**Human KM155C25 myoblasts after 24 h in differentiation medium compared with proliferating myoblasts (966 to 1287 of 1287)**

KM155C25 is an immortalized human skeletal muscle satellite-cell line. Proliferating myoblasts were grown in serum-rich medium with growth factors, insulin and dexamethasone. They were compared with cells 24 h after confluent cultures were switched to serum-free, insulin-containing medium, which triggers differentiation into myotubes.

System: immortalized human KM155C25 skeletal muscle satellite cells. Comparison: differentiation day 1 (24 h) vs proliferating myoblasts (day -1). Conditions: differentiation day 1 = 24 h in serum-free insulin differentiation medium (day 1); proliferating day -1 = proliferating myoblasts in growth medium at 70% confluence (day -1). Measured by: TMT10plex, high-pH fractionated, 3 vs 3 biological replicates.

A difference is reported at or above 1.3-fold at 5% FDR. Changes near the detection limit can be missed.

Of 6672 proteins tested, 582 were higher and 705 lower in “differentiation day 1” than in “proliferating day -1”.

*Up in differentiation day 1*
Gene,Factor,Consistent replicates,q
NNT,1.3×,3/3,0.0003
ASMTL,1.3×,3/3,0.0003
BDH2,1.3×,3/3,0.0005
SCLY,1.3×,3/3,0.0003
BACC1,1.3×,3/3,0.0003
HMGCL,1.3×,3/3,0.0003
ENPP4,1.3×,3/3,0.0005
ZFYVE26,1.3×,3/3,0.0003
ZNF579,1.3×,3/3,0.02
FDXR,1.3×,3/3,0.0003
CASQ2,1.3×,3/3,0.02
SLC41A3,1.3×,3/3,0.003
GLUD1,1.3×,3/3,0.0003
GALM,1.3×,3/3,0.001
RBM15,1.3×,3/3,0.0003
NFAT5,1.3×,2/2,0.001
SLC44A1,1.3×,3/3,0.005
PGK1,1.3×,3/3,0.0003
NDUFA5,1.3×,3/3,0.0003
NIPSNAP3A,1.3×,3/3,0.0005
MYO6,1.3×,3/3,0.0003
FECH,1.3×,3/3,0.0003
DGAT1,1.3×,3/3,0.004
H3C15,1.3×,3/3,0.0006
SLC25A46,1.3×,3/3,0.0003
AMDHD2,1.3×,3/3,0.002
GSN,1.3×,3/3,0.0003
ZSCAN18,1.3×,3/3,0.0004
CLCN5,1.3×,3/3,0.004
ZFP91,1.3×,3/3,0.0003
SELENBP1,1.3×,3/3,0.0003
TNKS1BP1,1.3×,3/3,0.0003
DDX17,1.3×,3/3,0.0003
NUMBL,1.3×,3/3,0.0003
EML1,1.3×,3/3,0.0003
ZMYM2,1.3×,3/3,0.0003
ILRUN,1.3×,3/3,0.002
CHTOP,1.3×,3/3,0.0003
CNST,1.3×,3/3,0.01
INPP4B,1.3×,3/3,0.001
GCSH,1.3×,3/3,0.0003
MT-ND5,1.3×,3/3,0.0003
TSPAN3,1.3×,3/3,0.0003
HSPB1,1.3×,3/3,0.0003
PHPT1,1.3×,3/3,0.0007
AGK,1.3×,3/3,0.0003
LDB1,1.3×,3/3,0.006
DGLUCY,1.3×,3/3,0.02
ABCD1,1.3×,3/3,0.0003
DDX3Y,1.3×,3/3,0.0003
BCKDHB,1.3×,3/3,0.0003
HADH,1.3×,3/3,0.0003
ZBTB33,1.3×,3/3,0.0004
ATP6V1C1,1.3×,3/3,0.0003
MXRA7,1.3×,3/3,0.002
NDUFS5,1.3×,3/3,0.0004
PALMD,1.3×,3/3,0.0004
EPHX1,1.3×,3/3,0.0003
MAN2B1,1.3×,3/3,0.0003
ATP5PO,1.3×,3/3,0.0004
HP1BP3,1.3×,3/3,0.0004
TRIM54,1.3×,3/3,0.005
IDH3B,1.3×,3/3,0.0004
ACADM,1.3×,3/3,0.0009
RHOT1,1.3×,3/3,0.0005
GIGYF1,1.3×,3/3,0.0004
SNX30,1.3×,3/3,0.002
CHCHD3,1.3×,3/3,0.0003
S100A10,1.3×,3/3,0.004
MPV17,1.3×,3/3,0.0009
CD81,1.3×,3/3,0.0004
IDH3A,1.3×,3/3,0.0004
SCPEP1,1.3×,3/3,0.0004
TTC19,1.3×,3/3,0.006
TSPO,1.3×,3/3,0.0004
NDUFS4,1.3×,3/3,0.0003
TUFM,1.3×,3/3,0.0003
FAHD1,1.3×,3/3,0.0004
OSBPL10,1.3×,3/3,0.0004
ATP5F1A,1.3×,3/3,0.0004
NDUFS8,1.3×,3/3,0.001
SYNM,1.3×,3/3,0.002
HSD17B10,1.3×,3/3,0.0004
VPS37B,1.3×,3/3,0.0004
CCND2,1.3×,2/2,0.001
SLC25A11,1.3×,3/3,0.0004
CACNG1,1.3×,3/3,0.009
HADHA,1.3×,3/3,0.0004
NDUFV3,1.3×,3/3,0.004
MYO1D,1.3×,3/3,0.0003
GON7,1.3×,3/3,0.0004
ZNF316,1.3×,3/3,0.001
CD99,1.3×,3/3,0.0004
QNG1,1.3×,3/3,0.0009
HSD17B11,1.3×,3/3,0.0003
CCDC51,1.3×,3/3,0.0003
SAMHD1,1.3×,3/3,0.0004
RAPGEF1,1.3×,3/3,0.0006
MATR3,1.3×,3/3,0.002
HAGH,1.3×,3/3,0.0004

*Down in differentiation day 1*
Gene name,Factor,Consistent replicates,q
EGFR,1.4×,3/3,0.0005
HLTF,1.4×,2/2,0.0008
NAA10,1.4×,3/3,0.002
IRF2BP2,1.4×,3/3,0.0002
NDST1,1.4×,2/2,0.0008
RACK1,1.4×,3/3,0.0004
NUDT1,1.4×,3/3,0.0004
EPN2,1.4×,3/3,0.0002
ACLY,1.4×,3/3,0.0002
RPL37,1.4×,3/3,0.0009
ZPR1,1.4×,3/3,0.0002
KATNAL1,1.4×,3/3,0.0002
CHMP7,1.4×,3/3,0.0002
WWC3,1.4×,3/3,0.0007
TCAF1,1.4×,3/3,0.0002
TLE1,1.4×,3/3,0.01
ARHGEF28,1.4×,3/3,0.0005
SLC39A14,1.4×,3/3,0.0002
HSPG2,1.4×,3/3,0.0002
TOP3A,1.4×,2/2,0.001
ATG2A,1.4×,3/3,0.0002
ZFAND3,1.4×,3/3,0.0004
MCM2,1.4×,3/3,0.0002
MPZL1,1.4×,3/3,0.0006
PDXDC1,1.4×,3/3,0.0002
EPS8,1.4×,3/3,0.0002
NUDC,1.4×,3/3,0.0002
SPC24,1.4×,3/3,0.0003
SMAP2,1.4×,3/3,0.0002
GEMIN4,1.4×,3/3,0.0002
SDF4,1.4×,3/3,0.0003
RPL24,1.4×,3/3,0.0008
SMURF2,1.4×,3/3,0.0002
TIMP1,1.4×,3/3,0.0002
POLD3,1.4×,3/3,0.0002
KIF14,1.4×,3/3,0.0002
RPL8,1.4×,3/3,0.001
TPM1,1.4×,3/3,0.0004
YBX1,1.4×,3/3,0.005
FUT8,1.4×,2/2,0.0009
ABCF2,1.4×,3/3,0.0002
RFC4,1.4×,3/3,0.0002
DPYD,1.4×,3/3,0.0002
NEK6,1.4×,3/3,0.0003
KLHL9,1.4×,3/3,0.0004
ENPP1,1.4×,3/3,0.0006
PTPN9,1.4×,3/3,0.0002
RIOK1,1.4×,3/3,0.0003
SAAL1,1.4×,3/3,0.0004
SMARCC1,1.4×,3/3,0.0003
ASF1A,1.4×,3/3,0.0002
MTMR6,1.4×,3/3,0.0002
ARFGAP3,1.4×,3/3,0.0003
RBMS2,1.4×,3/3,0.0002
CEMIP2,1.4×,3/3,0.0004
SMG9,1.3×,3/3,0.0003
PSME3IP1,1.3×,3/3,0.0003
FKBP8,1.3×,3/3,0.0003
CLMP,1.3×,2/2,0.01
FLII,1.3×,3/3,0.0002
QSER1,1.3×,3/3,0.001
RCN3,1.3×,3/3,0.0003
RIPOR1,1.3×,3/3,0.001
GOSR1,1.3×,3/3,0.0003
RAB3GAP2,1.3×,3/3,0.0003
RAF1,1.3×,3/3,0.0003
MEX3D,1.3×,3/3,0.0003
GLTP,1.3×,3/3,0.0003
XPO6,1.3×,2/2,0.002
GPX8,1.3×,3/3,0.0003
NAP1L1,1.3×,3/3,0.0004
CEP97,1.3×,3/3,0.0004
GXYLT1,1.3×,3/3,0.0006
FRYL,1.3×,3/3,0.0003
OSTF1,1.3×,3/3,0.0009
DPH6,1.3×,3/3,0.0003
RPL35A,1.3×,3/3,0.0004
TM9SF2,1.3×,3/3,0.0002
SIRPA,1.3×,3/3,0.0002
HAUS1,1.3×,3/3,0.0002
RPL14,1.3×,3/3,0.006
STEAP1,1.3×,3/3,0.006
TNS3,1.3×,3/3,0.0003
DERPC,1.3×,3/3,0.002
FBXW11,1.3×,3/3,0.0003
GCC2,1.3×,3/3,0.0003
TRUB1,1.3×,3/3,0.0003
EIF3B,1.3×,3/3,0.0007
NOLC1,1.3×,3/3,0.0003
PCDH9,1.3×,3/3,0.0003
RPS11,1.3×,3/3,0.0003
MAPKAPK3,1.3×,3/3,0.001
MAN2A1,1.3×,3/3,0.0003
CRTAP,1.3×,3/3,0.0006
YIPF3,1.3×,3/3,0.0003
SSR4,1.3×,3/3,0.0007
KCTD3,1.3×,3/3,0.006
BICD2,1.3×,3/3,0.0003
PTPN14,1.3×,3/3,0.0003
MET,1.3×,3/3,0.001
EDRF1,1.3×,3/3,0.0003
MOV10,1.3×,3/3,0.0003
FHL2,1.3×,3/3,0.0004
FRMD4A,1.3×,3/3,0.0003
MLKL,1.3×,3/3,0.0003
EIF3M,1.3×,3/3,0.001
USP11,1.3×,3/3,0.0003
RPL5,1.3×,3/3,0.0006
RPS10,1.3×,3/3,0.0002
CTU2,1.3×,3/3,0.0002
TMEM165,1.3×,3/3,0.0003
OCC1,1.3×,3/3,0.0008
MGME1,1.3×,3/3,0.006
FAM114A2,1.3×,3/3,0.0003
HOOK3,1.3×,3/3,0.0003
MLH1,1.3×,3/3,0.0003
CTPS1,1.3×,3/3,0.0003
CLUH,1.3×,3/3,0.0003
GNG11,1.3×,3/3,0.0002
GSTP1,1.3×,3/3,0.008
RHOA,1.3×,3/3,0.001
TMEM185B,1.3×,3/3,0.0007
BIRC2,1.3×,3/3,0.0003
TBRG4,1.3×,3/3,0.0003
PDCD5,1.3×,3/3,0.001
REXO2,1.3×,3/3,0.0008
SYDE1,1.3×,3/3,0.004
COL12A1,1.3×,3/3,0.0003
PLOD1,1.3×,3/3,0.0003
VRK2,1.3×,3/3,0.0003
ORMDL2,1.3×,3/3,0.001
BSDC1,1.3×,3/3,0.02
BRAT1,1.3×,3/3,0.0003
IL6ST,1.3×,2/2,0.003
SPIRE1,1.3×,3/3,0.0009
ECD,1.3×,3/3,0.0005
PARP2,1.3×,3/3,0.0003
TEX264,1.3×,3/3,0.0003
LOXL2,1.3×,3/3,0.0003
PHC2,1.3×,3/3,0.0004
EFNB2,1.3×,3/3,0.002
KIAA2013,1.3×,3/3,0.002
MTERF3,1.3×,3/3,0.0006
POLD1,1.3×,3/3,0.0004
EIF4A1,1.3×,3/3,0.0003
PDZD11,1.3×,3/3,0.001
MICAL3,1.3×,3/3,0.0003
COPE,1.3×,3/3,0.0005
TSR1,1.3×,3/3,0.0003
FAM24B,1.3×,3/3,0.0005
HSP90AA1,1.3×,3/3,0.001
DNAL1,1.3×,3/3,0.007
RABGAP1L,1.3×,3/3,0.0003
RRN3,1.3×,3/3,0.005
RPL7,1.3×,3/3,0.0006
MSRB3,1.3×,3/3,0.0003
ATG101,1.3×,3/3,0.0008
OGT,1.3×,3/3,0.0003
HDLBP,1.3×,3/3,0.0003
METTL2B,1.3×,3/3,0.0005
RGS10,1.3×,3/3,0.003
CORO1A,1.3×,3/3,0.0008
MAT2A,1.3×,3/3,0.0003
SCAPER,1.3×,3/3,0.02
EPG5,1.3×,3/3,0.0003
HAT1,1.3×,3/3,0.0004
FRG1,1.3×,3/3,0.0005
CEP85,1.3×,2/2,0.01
MYF5,1.3×,3/3,0.0007
ECM1,1.3×,3/3,0.0005
YRDC,1.3×,3/3,0.001
ARFGAP2,1.3×,3/3,0.0003
NVL,1.3×,3/3,0.003
FUS,1.3×,3/3,0.006
DNAJB1,1.3×,3/3,0.0004
ERCC6L,1.3×,3/3,0.0003
RFC2,1.3×,3/3,0.0008
DDX5,1.3×,3/3,0.0004
EIF3F,1.3×,3/3,0.0006
CNOT7,1.3×,3/3,0.0003
GRAMD2B,1.3×,3/3,0.0008
SPATS2,1.3×,3/3,0.0003
MSH2,1.3×,3/3,0.0004
PRKCD,1.3×,3/3,0.0003
NDE1,1.3×,3/3,0.001
MGAT4B,1.3×,2/2,0.002
AKAP12,1.3×,3/3,0.0004
ZBED1,1.3×,2/2,0.001
ACACA,1.3×,3/3,0.0003
MOB3A,1.3×,3/3,0.0004
SNUPN,1.3×,3/3,0.001
B3GALT6,1.3×,3/3,0.0003
MTCL2,1.3×,3/3,0.0004
KIAA1143,1.3×,3/3,0.0004
SMAD3,1.3×,3/3,0.0004
EIF2B1,1.3×,3/3,0.003
FKBP14,1.3×,3/3,0.006
RCC1L,1.3×,3/3,0.007
DSP,1.3×,3/3,0.0007
RNGTT,1.3×,3/3,0.0005
PPIB,1.3×,3/3,0.004
RPS29,1.3×,3/3,0.007
SETD3,1.3×,3/3,0.0004
AAGAB,1.3×,3/3,0.0003
AVL9,1.3×,3/3,0.0003
PLOD3,1.3×,3/3,0.0004
RPL34,1.3×,3/3,0.0004
RASSF8,1.3×,3/3,0.0004
GOLGA1,1.3×,3/3,0.0004
EIF4G1,1.3×,3/3,0.0004
STRAP,1.3×,3/3,0.0004
GLCE,1.3×,3/3,0.0004
FTH1,1.3×,3/3,0.0003
RPL12,1.3×,3/3,0.0004
RRM1,1.3×,3/3,0.0004
MAP2K1,1.3×,3/3,0.0004
CKAP5,1.3×,3/3,0.0004
MAP3K5,1.3×,3/3,0.0005
MPG,1.3×,3/3,0.0004
LTV1,1.3×,3/3,0.0004
GGCX,1.3×,3/3,0.0003
SIL1,1.3×,3/3,0.0004